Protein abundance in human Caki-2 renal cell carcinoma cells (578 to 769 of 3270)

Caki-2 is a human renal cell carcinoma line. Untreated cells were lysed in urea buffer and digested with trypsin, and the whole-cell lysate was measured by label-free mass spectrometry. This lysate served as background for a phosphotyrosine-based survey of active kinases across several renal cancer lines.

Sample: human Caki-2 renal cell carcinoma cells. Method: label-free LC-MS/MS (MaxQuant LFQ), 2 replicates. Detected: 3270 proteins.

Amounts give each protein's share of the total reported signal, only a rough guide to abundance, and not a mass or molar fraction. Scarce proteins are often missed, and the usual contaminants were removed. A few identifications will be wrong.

- NASP, Nuclear autoantigenic sperm protein  240 ppm
- RCC2, Protein RCC2  240 ppm
- ACO2, Aconitate hydratase, mitochondrial  240 ppm
- NEFL, Neurofilament light polypeptide  240 ppm
- ATP2A2/ATP2A1/ATP2A3, Sarcoplasmic/endoplasmic reticulum calcium ATPase 2  240 ppm
- ACAT1, Acetyl-CoA acetyltransferase, mitochondrial  240 ppm
- PSMD7, 26S proteasome non-ATPase regulatory subunit 7  240 ppm
- DDX17, Probable ATP-dependent RNA helicase DDX17  240 ppm
- KARS1, Lysine--tRNA ligase  240 ppm
- CLTA, Clathrin light chain A  240 ppm
- HMGB2, High mobility group protein B2  240 ppm
- CAPZA2, F-actin-capping protein subunit alpha-2  230 ppm
- RPL29, Large ribosomal subunit protein eL29  230 ppm
- MCM5, DNA replication licensing factor MCM5  230 ppm
- SF3A1, Splicing factor 3A subunit 1  230 ppm
- LAMB1, Laminin subunit beta-1  230 ppm
- PRDX5, Peroxiredoxin-5, mitochondrial  230 ppm
- CDC42/RHOJ/RHOQ, Cell division control protein 42 homolog  230 ppm
- PSME3, Proteasome activator complex subunit 3  230 ppm
- PSMC6, 26S proteasome regulatory subunit 10B  230 ppm
- ARHGAP1, Rho GTPase-activating protein 1  230 ppm
- PSMB5, Proteasome subunit beta type-5  230 ppm
- UBE2N/UBE2NL, Ubiquitin-conjugating enzyme E2 N  230 ppm
- ARF4, ADP-ribosylation factor 4  230 ppm
- ZYX, Zyxin  230 ppm
- SERPINB5, Serpin B5  230 ppm
- EIF3F, Eukaryotic translation initiation factor 3 subunit F  230 ppm
- SNU13, NHP2-like protein 1  230 ppm
- GNPDA1, Glucosamine-6-phosphate deaminase 1  230 ppm
- DDX54, ATP-dependent RNA helicase DDX54  220 ppm
- TES, Testin  220 ppm
- RPL35A, Large ribosomal subunit protein eL33  220 ppm
- RPS10/RPS10P5, Small ribosomal subunit protein eS10  220 ppm
- ARPC4, Actin-related protein 2/3 complex subunit 4  220 ppm
- PFN2, Profilin-2  220 ppm
- FAH, Fumarylacetoacetase  220 ppm
- SPAG9/MAPK8IP3, C-Jun-amino-terminal kinase-interacting protein 4  220 ppm
- UBR4, E3 ubiquitin-protein ligase UBR4  220 ppm
- SARNP, SAP domain-containing ribonucleoprotein  220 ppm
- PGLS, 6-phosphogluconolactonase  220 ppm
- PUF60, Poly(U)-binding-splicing factor PUF60  220 ppm
- SUPT16H, FACT complex subunit SPT16  220 ppm
- CAV1/CAV3, Caveolin-1  220 ppm
- ALDH9A1, 4-trimethylaminobutyraldehyde dehydrogenase  220 ppm
- ETHE1, Persulfide dioxygenase ETHE1, mitochondrial  210 ppm
- ACADVL, Very long-chain specific acyl-CoA dehydrogenase, mitochondrial  210 ppm
- UBE2V1, Ubiquitin-conjugating enzyme E2 variant 1  210 ppm
- WARS1, Tryptophan--tRNA ligase, cytoplasmic  210 ppm
- IDH2, Isocitrate dehydrogenase [NADP], mitochondrial  210 ppm
- UQCRC1, Cytochrome b-c1 complex subunit 1, mitochondrial  210 ppm
- SSRP1, FACT complex subunit SSRP1  210 ppm
- CAPNS1/CAPNS2, Calpain small subunit 1  210 ppm
- CDK1/CDK3/CDK15/…, Cyclin-dependent kinase 1  210 ppm
- DDX6, Probable ATP-dependent RNA helicase DDX6  210 ppm
- CAPRIN1, Caprin-1  210 ppm
- HPRT1, Hypoxanthine-guanine phosphoribosyltransferase  210 ppm
- LONP1, Lon protease homolog, mitochondrial  210 ppm
- H2AZ2/H2AZ1, Histone H2A.V  210 ppm
- TPD52L2, Tumor protein D54  210 ppm
- RPS17, Small ribosomal subunit protein eS17  210 ppm
- DBN1, Drebrin  210 ppm
- RPS23, Small ribosomal subunit protein uS12  210 ppm
- TUBB3, Tubulin beta-3 chain  210 ppm
- ANXA3, Annexin A3  210 ppm
- SSBP1, Single-stranded DNA-binding protein, mitochondrial  210 ppm
- PAFAH1B1, Platelet-activating factor acetylhydrolase IB subunit beta  210 ppm
- LARS1, Leucine--tRNA ligase, cytoplasmic  210 ppm
- USO1/DENND4C, General vesicular transport factor p115  210 ppm
- PGAM5, Serine/threonine-protein phosphatase PGAM5, mitochondrial  200 ppm
- PDLIM1, PDZ and LIM domain protein 1  200 ppm
- EIF5, Eukaryotic translation initiation factor 5  200 ppm
- PSMD12, 26S proteasome non-ATPase regulatory subunit 12  200 ppm
- DLD, Dihydrolipoyl dehydrogenase, mitochondrial  200 ppm
- RPS15, Small ribosomal subunit protein uS19  200 ppm
- ACSL3, Fatty acid CoA ligase Acsl3  200 ppm
- JPT2, Jupiter microtubule associated homolog 2  200 ppm
- SNRPF, Small nuclear ribonucleoprotein F  200 ppm
- ELOB, Elongin-B  200 ppm
- SAE1, SUMO-activating enzyme subunit 1  200 ppm
- RSL1D1, Ribosomal L1 domain-containing protein 1  200 ppm
- LGALS3, Galectin-3  200 ppm
- NAPA/NAPB, Alpha-soluble NSF attachment protein  200 ppm
- YARS1, Tyrosine--tRNA ligase, cytoplasmic  200 ppm
- ECHS1, Enoyl-CoA hydratase, mitochondrial  200 ppm
- CNPY2, Protein canopy homolog 2  200 ppm
- LIMS1/LIMS3/LIMS4, LIM and senescent cell antigen-like-containing domain protein 1  200 ppm
- ADSL, Adenylosuccinate lyase  200 ppm
- RAD23B, UV excision repair protein RAD23 homolog B  200 ppm
- ETF1, Eukaryotic peptide chain release factor subunit 1  200 ppm
- LTA4H, Leukotriene A-4 hydrolase  190 ppm
- CYB5R3, NADH-cytochrome b5 reductase 3  190 ppm
- SNCG, Gamma-synuclein  190 ppm
- METAP2, Methionine aminopeptidase 2  190 ppm
- SRSF6, Serine/arginine-rich splicing factor 6  190 ppm
- MARCKS, Myristoylated alanine-rich C-kinase substrate  190 ppm
- PFAS, Phosphoribosylformylglycinamidine synthase  190 ppm
- OAT, Ornithine aminotransferase, mitochondrial  190 ppm
- KHDRBS1/KHDRBS2, KH domain-containing, RNA-binding, signal transduction-associated protein 1  190 ppm
- SEC13, Protein SEC13 homolog  190 ppm
- BAG2, BAG family molecular chaperone regulator 2  190 ppm
- SLIRP, SRA stem-loop-interacting RNA-binding protein, mitochondrial  190 ppm
- DCTN1, Dynactin subunit 1  190 ppm
- ARPC5, Actin-related protein 2/3 complex subunit 5  190 ppm
- HNRNPDL, Heterogeneous nuclear ribonucleoprotein D-like  190 ppm
- IARS2, Isoleucine--tRNA ligase, mitochondrial  190 ppm
- COX4I1, Cytochrome c oxidase subunit 4 isoform 1, mitochondrial  190 ppm
- TWF1, Twinfilin-1  190 ppm
- HYOU1/TEX15, Hypoxia up-regulated protein 1  190 ppm
- S100A13, Protein S100-A13  190 ppm
- FXR1, RNA-binding protein FXR1  190 ppm
- SEC31A, Protein transport protein Sec31A  190 ppm
- CNDP2, Cytosolic non-specific dipeptidase  180 ppm
- LAP3, Cytosol aminopeptidase  180 ppm
- UBA2, SUMO-activating enzyme subunit 2  180 ppm
- AP2A1, AP-2 complex subunit alpha-1  180 ppm
- HSP90AB2P, Putative heat shock protein HSP 90-beta 2  180 ppm
- COPE, Coatomer subunit epsilon  180 ppm
- ATXN10, Ataxin-10  180 ppm
- SNRNP70, U1 small nuclear ribonucleoprotein 70 kDa  180 ppm
- ELOC, Elongin-C  180 ppm
- PSMC3, 26S proteasome regulatory subunit 6A  180 ppm
- SH3BGRL3, SH3 domain-binding glutamic acid-rich-like protein 3  180 ppm
- UPF1, Regulator of nonsense transcripts 1  180 ppm
- SVIL, Supervillin  180 ppm
- DDX39B, Spliceosome RNA helicase DDX39B  180 ppm
- OTUB1, Ubiquitin thioesterase OTUB1  180 ppm
- DBNL, Drebrin-like protein  180 ppm
- FAU, Ubiquitin-like FUBI-ribosomal protein eS30 fusion protein  180 ppm
- CHD4, Chromodomain-helicase-DNA-binding protein 4  180 ppm
- DDX46, Probable ATP-dependent RNA helicase DDX46  180 ppm
- EIF3M, Eukaryotic translation initiation factor 3 subunit M  180 ppm
- RPN2, Dolichyl-diphosphooligosaccharide--protein glycosyltransferase subunit 2  180 ppm
- DTYMK, Thymidylate kinase  180 ppm
- EIF4B, Eukaryotic translation initiation factor 4B  180 ppm
- RAB6A/RAB6B/RAB6C, Ras-related protein Rab-6A  180 ppm
- RBM14, RNA-binding protein 14  180 ppm
- SEPTIN10, Septin-10  180 ppm
- CTPS1, CTP synthase 1  180 ppm
- RPLP1, Large ribosomal subunit protein P1  170 ppm
- PAFAH1B3, Platelet-activating factor acetylhydrolase IB subunit alpha1  170 ppm
- RAB2A, Ras-related protein Rab-2A  170 ppm
- ATP5PO, ATP synthase peripheral stalk subunit OSCP, mitochondrial  170 ppm
- LUC7L2/FMC1, Putative RNA-binding protein Luc7-like 2  170 ppm
- TPD52, Tumor protein D52  170 ppm
- GSTO1, Glutathione S-transferase omega-1  170 ppm
- PITPNB, Phosphatidylinositol transfer protein beta isoform  170 ppm
- EPS8L2, Epidermal growth factor receptor kinase substrate 8-like protein 2  170 ppm
- RANBP2/RGPD4, E3 SUMO-protein ligase RanBP2  170 ppm
- EIF2A, Eukaryotic translation initiation factor 2A  170 ppm
- DNAJA1, DnaJ homolog subfamily A member 1  170 ppm
- JUP, Junction plakoglobin  170 ppm
- MAT2B, Methionine adenosyltransferase 2 subunit beta  170 ppm
- CBX5, Chromobox protein homolog 5  170 ppm
- PPP1R12A/PPP1R12B, Protein phosphatase 1 regulatory subunit 12A  170 ppm
- SF3A3, Splicing factor 3A subunit 3  170 ppm
- PFKM, ATP-dependent 6-phosphofructokinase, muscle type  170 ppm
- EIF3K, Eukaryotic translation initiation factor 3 subunit K  170 ppm
- EPB41L1, Band 4.1-like protein 1  170 ppm
- RTRAF, RNA transcription, translation and transport factor protein  170 ppm
- TPR, Nucleoprotein TPR  170 ppm
- NOP58, Nucleolar protein 58  170 ppm
- U2AF2, Splicing factor U2AF 65 kDa subunit  170 ppm
- PSME2, Proteasome activator complex subunit 2  170 ppm
- LMNB2, Lamin-B2  170 ppm
- PGM1, Phosphoglucomutase-1  170 ppm
- ACTR1A, Alpha-centractin  170 ppm
- NOP56, Nucleolar protein 56  170 ppm
- SUMO2/SUMO4/SUMO3, Small ubiquitin-related modifier 2  170 ppm
- PSMB3, Proteasome subunit beta type-3  170 ppm
- SKP1, S-phase kinase-associated protein 1  170 ppm
- BCLAF1, Bcl-2-associated transcription factor 1  160 ppm
- UBE2I, SUMO-conjugating enzyme UBC9  160 ppm
- ADSS2/ADSS1, Adenylosuccinate synthetase isozyme 2  160 ppm
- EPHX1, Epoxide hydrolase 1  160 ppm
- TRIM25, E3 ubiquitin/ISG15 ligase TRIM25  160 ppm
- NAA15/NAA16, N-alpha-acetyltransferase 15, NatA auxiliary subunit  160 ppm
- STMN1, Stathmin  160 ppm
- SDHA, Succinate dehydrogenase [ubiquinone] flavoprotein subunit, mitochondrial  160 ppm
- FARSB, Phenylalanine--tRNA ligase beta subunit  160 ppm
- MYG1, MYG1 exonuclease  160 ppm
- SUB1, Activated RNA polymerase II transcriptional coactivator p15  160 ppm
- NUTF2, Nuclear transport factor 2  160 ppm
- G3BP2, Ras GTPase-activating protein-binding protein 2  160 ppm
- PSMA2, Proteasome subunit alpha type-2  160 ppm
- DDX18, ATP-dependent RNA helicase DDX18  160 ppm
- PNP, Purine nucleoside phosphorylase  160 ppm
- DNM1L, Dynamin-1-like protein  160 ppm
- COX5A, Cytochrome c oxidase subunit 5A, mitochondrial  160 ppm
- ITGAV, Integrin alpha-V  160 ppm
- SRRM2, Serine/arginine repetitive matrix protein 2  160 ppm
- COMT, Catechol O-methyltransferase  160 ppm
- NUDT21, Cleavage and polyadenylation specificity factor subunit 5  160 ppm